**Ctr9 (CTR9 homolog, Paf1/RNA polymerase II complex component), Cricetulus griseus**

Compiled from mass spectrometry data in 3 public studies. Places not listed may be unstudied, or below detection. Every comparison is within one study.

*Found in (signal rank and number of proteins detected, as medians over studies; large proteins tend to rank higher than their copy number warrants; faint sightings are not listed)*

* CHO-K1GS cells; #1100 of 4700 (1 study)
* CHO-K1 cells; #2000 of 4400 (3 studies, 1700 to 2300)

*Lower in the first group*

* non-antibody-producing CHO-K1GS cells grown in shake-flask culture; stationary phase (168 h) vs exponential growth phase (96 h): 1.6× (n=4)